Nuclear receptor coactivator 3 (Ncoa3) in Mus musculus

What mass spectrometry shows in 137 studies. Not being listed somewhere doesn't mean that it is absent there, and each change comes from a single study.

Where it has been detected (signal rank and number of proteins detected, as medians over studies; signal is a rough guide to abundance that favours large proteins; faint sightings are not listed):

induced regulatory T cells; rank 850 of 3800 (1 study)
ML-1 cells; rank 1600 of 7000 (1 study)
Th2 cells; rank 2100 of 7200 (2 studies, 1600 to 2600)
MutuDC cells; rank 2100 of 6400 (1 study)
B cells; rank 2100 of 6000 (3 studies, 1000 to 2300)
activated B cells; rank 2400 of 7800 (2 studies, 1800 to 3100)
CGR8 cells; rank 2200 of 6000 (1 study)
spleen B cells; rank 2200 of 5900 (2 studies, 2000 to 2300)
blood progenitor cells; rank 2600 of 8300 (1 study)
bone marrow inflammatory monocytes; rank 2400 of 6700 (1 study)
mast cells; rank 2400 of 6600 (1 study)
lymph node T cells; rank 2600 of 7000 (1 study)
naive CD4+ T cells; rank 2100 of 4200 (2 studies, 1600 to 2500)
BMA3.1A7 cells; rank 2400 of 5500 (1 study)
blastocyst; rank 2300 of 4400 (3 studies, 2200 to 2300)
liver endothelial cells; rank 2300 of 4100 (1 study)
embryonic stem cells; rank 2700 of 5600 (17 studies, middle half 2200 to 3100)
MH22a cells; rank 2900 of 6300 (1 study)
CD4+ T cells; rank 3100 of 7100 (7 studies, 1900 to 3800)
naive CD8+ T cells; rank 2500 of 4700 (2 studies, 2100 to 3000)
E0771 cells; rank 2900 of 6000 (1 study)
microglia; rank 3200 of 7000 (5 studies, 2100 to 4900)
T cells; rank 3200 of 6800 (2 studies, 2600 to 3700)
peritoneal exudate cells; rank 2700 of 4700 (1 study)
Hoxb8-derived neutrophils; rank 2500 of 3900 (1 study)
IMG microglial cells; rank 3500 of 7700 (2 studies, 2600 to 4400)
hepatoma cells; rank 3700 of 8600 (1 study)
glomeruli; rank 4000 of 9700 (1 study)
J774A.1 cells; rank 3200 of 5900 (1 study)
spermatogonia; rank 3600 of 7300 (1 study)
Ba/F3 cells; rank 3200 of 5700 (1 study)
CD8+ T cells; rank 3500 of 6800 (9 studies, middle half 2700 to 3700)
bone marrow-derived macrophages; rank 3400 of 6300 (5 studies, 3200 to 4600)
spinal cord macrophages; rank 4000 of 8400 (1 study)
spermatocytes; rank 3600 of 7000 (1 study)
activated CD4+ T cells; rank 3100 of 4800 (1 study)
NIH-3T3 cells; rank 3500 of 6200 (2 studies, 2900 to 4100)
activated splenocytes; rank 3200 of 5000 (1 study)
colon epithelial cells; rank 3900 of 7300 (2 studies, 3800 to 4000)
Th17 cells; rank 3600 of 6000 (1 study)
immortalized bone marrow-derived macrophages; rank 3300 of 5100 (3 studies, 1900 to 3700)
lung adenocarcinoma cells; rank 3400 of 5500 (1 study)
Hoxb8 progenitor cells; rank 3200 of 4800 (1 study)
liver sinusoidal endothelial cells; rank 3800 of 6500 (1 study)
marginal zone B cells; rank 3300 of 4900 (1 study)
splenic marginal zone B cells; rank 3300 of 4900 (1 study)
glomerulus; rank 3800 of 6300 (1 study)
RAW264.7 cells; rank 3600 of 5700 (2 studies, 3500 to 3700)
gastruloids; rank 3600 of 5500 (1 study)
cytotoxic T cells; rank 3900 of 6600 (3 studies, 3300 to 4000)
Hepa 1-6 cells; rank 4300 of 7800 (1 study)
embryo head; rank 4200 of 7400 (1 study)
pluripotent stem cells; rank 4100 of 7000 (1 study)
posterior presomitic mesoderm; rank 4200 of 7400 (1 study)
spleen; rank 4500 of 8300 (5 studies, 2100 to 5900)
AML cells; rank 3700 of 5600 (1 study)
BV-2 cells; rank 4200 of 7100 (2 studies, 3300 to 5200)
mIMCD3 cells; rank 3700 of 5400 (1 study)
thymus; rank 4600 of 7800 (3 studies, 2300 to 5300)
round spermatids; rank 4400 of 7000 (1 study)
anterior presomitic mesoderm; rank 4500 of 7500 (1 study)
embryo; rank 4000 of 5700 (1 study)
somites; rank 4500 of 7500 (1 study)
γδT17 cells; rank 4200 of 6100 (1 study)
kidney tubules; rank 4600 of 6600 (1 study)
embryonic fibroblasts; rank 5100 of 7700 (1 study)
forebrain; rank 5200 of 7600 (1 study)
lung; rank 5700 of 9100 (2 studies, 5600 to 5800)
kidney; rank 6200 of 11000 (1 study)

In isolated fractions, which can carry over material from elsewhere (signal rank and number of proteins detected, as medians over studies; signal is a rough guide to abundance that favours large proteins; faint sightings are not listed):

RAW264.7 cells, phagosomes; rank 220 of 2800 (1 study)
embryonic stem cells, chromatin; rank 930 of 3500 (3 studies, 800 to 1700)
early differentiated embryonic stem cells, chromatin; rank 1200 of 4200 (1 study)

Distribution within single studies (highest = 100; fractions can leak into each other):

blastocyst 100, morula 46, 8-cell embryo 26, late 1-cell embryo 23, down to MII oocytes 9
microglia 100, BV-2 cells 25, cultured microglia 8

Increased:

mouse oocytes and preimplantation embryos; 8-cell embryo vs 4-cell embryo: 2.3x (n=3)
blastocysts from C57BL/6J female x PWK/PhJ male mice, cultured in vitro from 8-cell embryos vs full-grown oocytes of C57BL/6J female mice; blastocyst vs full-grown oocyte: quantified only in Blastocyst (n=2)
medium conditioned for 24 h by gonadal white adipose tissue adipocytes from high-fat-diet-fed mice; medium from Atg7 knockout adipocytes vs medium from wild type adipocytes, both on high-fat diet: 1.6x (n=4)
cultured mouse keratinocytes co-cultured with dermal fibroblasts; Foxn1 overexpression vs GFP control, both in hypoxia: 1.5x
mouse oocytes and preimplantation embryos; late 1-cell embryo vs MII oocyte: 2.5x (n=3)
pancreas of mice; cerulein-induced acute pancreatitis vs sham: 1.7x (n=6)
spleen of C57BL/6J mice; 4 weeks vs 1 week of age: 1.8x (n=10)
in vitro differentiated Th17 T cells from mouse; Stat3 S727 mutant vs wild type: 3.8x (n=4)

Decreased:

EpCAM+ colonic epithelial cells sorted from distal colon of C57BL/6 mice; wild-type C. rodentium-attached cells (6 dpi) vs uninfected: 1.6x (n=3)
EpCAM+ colonic epithelial cells sorted from distal colon of C57BL/6 mice; CRM12 C. rodentium-attached cells (6 dpi) vs uninfected: 1.9x (n=3)
mouse embryonic stem cells (E14TG2a) differentiated towards epiblast-like cells; 72 h of epiblast-like cell induction vs untreated: 1.5x (n=4)
mouse embryonic stem cell-derived gastruloids; 72 h vs 0 h: 1.9x (n=3)
mouse embryonic stem cell-derived gastruloids; 96 h vs 0 h: 2x (n=3)
mouse embryonic stem cell-derived gastruloids; 120 h vs 0 h: 2.3x (n=3)
immortalized mouse macrophages with CRISPR MARCKS knockout; LPS (6 h) vs untreated, in MARCKS knockout cells: 2.8x (n=3)
immortalized mouse macrophages with CRISPR MARCKS knockout; LPS (24 h) vs untreated, in MARCKS knockout cells: 2x (n=3)
inguinal white adipose tissue of adult male C57BL/6J mice; high-fat diet-induced obesity vs chow-fed control: 5x (n=5)
Lin-negative leukemia stem cells sorted from spleens of leukemic mice; Slc6a6 (TauT) knockout vs wild type: 1.7x (n=5)
peptidisc membrane protein library from liver of mice; high-fat diet with ethanol in drinking water vs untreated: 1.8x (n=3)
mouse embryonic fibroblast (MEF) cells; osmotic stress (sucrose 450 mosm/L, 24 h) vs control medium, both mock transfected: 3.8x (n=5)
mouse embryonic fibroblast (MEF) cells; osmotic stress (sucrose 450 mosm/L, 24 h) vs control medium, both Bpgm knockdown: 1.7x (n=5)
MutuDC dendritic cell line from mouse; CpG vs mock: 1.5x (n=3)
primary hepatocytes isolated from liver of adult male C57BL/6NTac mice and 2D-cultured vs liver of adult male C57BL/6NTac mice; 24 h 2D culture of primary hepatocytes vs whole liver: 1.6x (n=8)
sorted male germ cells from mouse testis; early pachytene vs zygotene spermatocytes: 1.6x (n=3)
subcutaneous white adipose tissue of male C57BL/6J mice; cold (5 °C) vs thermoneutral (30 °C), 3 weeks: 1.8x (n=5)
murine T cells; hypoxia vs normoxia, wild type: 1.7x (n=4)

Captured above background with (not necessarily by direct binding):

alpha-TC1.6 mouse pancreatic alpha cells; SMNDC1 pull-down vs control pull-down: quantified only in SMNDC1 IP (n=2)
beta-TC3 mouse pancreatic beta cells; SMNDC1 pull-down vs control pull-down: quantified only in SMNDC1 IP (n=2)
TurboID streptavidin pull-downs from mouse embryonic fibroblast cells; TurboID pull-down vs general negative control: 2.4x (n=5)
streptavidin pull-downs from mouse embryonic stem cells stably expressing BirA* fusion proteins; BirA*-LSD1 pull-down vs BirA*-NLS, retinoic acid for 24 h: 2x (n=4)
streptavidin pull-downs from mouse embryonic stem cells stably expressing BirA* fusion proteins; BirA*-LSD1 pull-down vs BirA*-NLS, retinoic acid for 66 h: 3.7x (n=4)
control-antibody and anti-ESRRB chromatin immunoprecipitates from crosslinked mouse E14 embryonic stem cells; anti-ESRRB IP vs control antibody IP, asynchronous cells: quantified only in Asyn ESRRB IP (n=3)
streptavidin pull-downs from mouse embryonic stem cells expressing a p300 proximity-labelling fusion; biotin-labelled p300 proximity pull-down vs no-biotin control: 170x (n=6)
streptavidin pull-downs from mouse gastruloids expressing a p300 proximity-labelling fusion; biotin-labelled p300 proximity pull-down vs no-biotin control: 8.4x (n=3)

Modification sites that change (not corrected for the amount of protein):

S215 phosphorylation (O09000): mouse embryonic stem cells grown in SILAC medium; etoposide (0.5 µM, 4 h) vs untreated: 1.7x lower (n=2)
S544 phosphorylation (O09000): mouse 3T3-L1 adipocytes differentiated in culture; TNF vs untreated, both unstimulated: 1.5x higher (n=4)
S544 phosphorylation (O09000): mouse Ba/F3 pro-B cells expressing JAK2; EPO vs untreated, wild-type JAK2: 1.7x lower (n=4)
S544 phosphorylation (O09000): mouse embryonic stem cells (E14TG2a) differentiated towards epiblast-like cells; 72 h of epiblast-like cell induction vs untreated: 2.4x lower (n=4)
S544 phosphorylation (O09000): mouse embryonic stem cells grown in SILAC medium; etoposide (0.5 µM, 4 h) vs untreated: 2x lower (n=2)
S562 phosphorylation (O09000): mouse Ba/F3 pro-B cells expressing JAK2; JAK2 V617F vs wild-type JAK2, both untreated: quantified only in WT untreated (n=4)
S720 phosphorylation (O09000): mouse 3T3-L1 adipocytes differentiated in culture; TNF vs untreated, both insulin-stimulated: 1.6x higher (n=4)
S720 phosphorylation (O09000): mouse 3T3-L1 adipocytes differentiated in culture; TNF vs untreated, both unstimulated: 1.9x higher (n=4)
S847 phosphorylation (O09000): mouse Ba/F3 pro-B cells expressing JAK2 V617F; MEK inhibitor vs DMSO: 2.1x lower (n=4)
S847 phosphorylation (O09000): mouse Ba/F3 cells expressing FLT3-ITD with the insertion in the juxtamembrane domain; quizartinib (24 h) vs untreated: 1.8x lower (n=4)
S847 phosphorylation (O09000): mouse embryonic stem cells (E14TG2a) differentiated towards epiblast-like cells; 1 h of epiblast-like cell induction vs untreated: 4.7x lower (n=4)
S847 phosphorylation (O09000): mouse embryonic stem cells (E14TG2a) differentiated towards epiblast-like cells; 24 h of epiblast-like cell induction vs untreated: 4.8x lower (n=4)
S847 phosphorylation (O09000): mouse embryonic stem cells grown in SILAC medium; etoposide (0.5 µM, 4 h) vs untreated: 1.8x higher (n=2)
S847 phosphorylation (O09000): Erk1-knockout, Erk2-null mouse embryonic stem cells expressing analogue-sensitive Erk2 Q103A and inducible cRAF-ErT2; 4OHT induction of cRAF-ErT2 (2 h) vs non-induced, both with DMSO: 1.4x higher (n=3)
S847 phosphorylation (O09000): mouse NIH3T3 cell clones stably expressing human Erk1; day 3 vs day 1 after plating, Erk1 R84H: 6.8x lower (n=3)
S847 phosphorylation (O09000): mouse NIH3T3 cell clones stably expressing human Erk1; BVD-523 vs no inhibitor, wild-type Erk1, day 3: 5.4x lower (n=3)
S847 phosphorylation (O09000): mouse NIH3T3 cell clones stably expressing human Erk1; BVD-523 vs no inhibitor, Erk1 R84S, day 3: 8.7x lower (n=3)
S847 phosphorylation (O09000): mouse NMuMG mammary epithelial cells stably expressing the indicated construct; Fgfr2 lacking exon 18 overexpression vs GFP: 1.8x higher (n=4)
S847 phosphorylation (O09000): mouse NMuMG mammary epithelial cells stably expressing the indicated construct; Fgfr2 lacking exon 18 vs full-length Fgfr2: 1.5x higher (n=4)
S849 phosphorylation (UID76074): mouse IB10 embryonic stem cells; 1 Gy X-rays vs unirradiated, 5 min after irradiation: 2.4x lower (n=6)
S849 phosphorylation (UID76074): mouse IB10 embryonic stem cells; 0.1 Gy X-rays vs unirradiated, 0.5 h after irradiation: 1.6x lower (n=6)
S850 phosphorylation (O09000): mouse Ba/F3 pro-B cells expressing JAK2; JAK2 V617F vs wild-type JAK2, both untreated: 1.5x higher (n=4)
S850 phosphorylation (O09000): mouse embryonic stem cells (E14TG2a) differentiated towards epiblast-like cells; 1 h of epiblast-like cell induction vs untreated: 4.6x lower (n=4)
S850 phosphorylation (O09000): mouse embryonic stem cells grown in SILAC medium; etoposide (0.5 µM, 4 h) vs untreated: 5.4x lower (n=2)